**Ush1c USH1 protein network component harmonin in Rattus norvegicus**

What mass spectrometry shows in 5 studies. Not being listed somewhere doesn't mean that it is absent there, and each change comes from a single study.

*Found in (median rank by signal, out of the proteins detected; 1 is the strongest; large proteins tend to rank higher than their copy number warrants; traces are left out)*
urine — no. 480 of 1900 (1 study)
kidney — no. 1200 of 6200 (4 studies, 930 to 1500)
kidney tubules — no. 1900 of 5900 (1 study)
glomerulus — no. 3400 of 6200 (1 study)

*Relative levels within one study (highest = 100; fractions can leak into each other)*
kidney 100

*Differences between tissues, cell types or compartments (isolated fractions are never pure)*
Rattus norvegicus; kidney vs liver: quantified only in kidney (n=3)
Rattus norvegicus; tubules vs glomeruli, after ex vivo perifusion: 3.9x higher (n=3)
Rattus norvegicus; lung vs kidney: quantified only in kidney (n=4)